## Transmembrane protein (LOC100778708), Glycine max

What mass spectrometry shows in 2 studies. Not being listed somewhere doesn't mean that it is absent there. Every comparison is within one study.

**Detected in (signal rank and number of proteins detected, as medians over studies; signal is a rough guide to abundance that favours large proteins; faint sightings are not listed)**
* alternative protein food [no. 170 of 4300 (1 study)]
* tofu [no. 280 of 1300 (1 study)]
* tempeh (microbial community with Glycine max) [no. 260 of 1100 (1 study)]
* miso (microbial community with Glycine max) [no. 650 of 1200 (1 study)]